## Uncharacterized protein YlaI (ylaI) in Bacillus subtilis

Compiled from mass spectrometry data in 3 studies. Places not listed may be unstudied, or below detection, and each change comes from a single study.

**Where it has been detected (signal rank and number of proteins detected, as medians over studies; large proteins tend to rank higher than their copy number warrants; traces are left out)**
- cultured cells	no. 950 of 1900 (2 studies, 880 to 1000)

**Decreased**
- transition phase vs late exponential phase, (p)ppGpp0 ymcA double mutant, in Bacillus subtilis 168 cells grown in LB: 1.5x (n=4)
- 20 h vs 8 h of biofilm growth, in pellicle biofilm of Bacillus subtilis NCIB 3610: 2.9x (n=3)
- 32 h vs 8 h of biofilm growth, in pellicle biofilm of Bacillus subtilis NCIB 3610: 1.7x (n=3)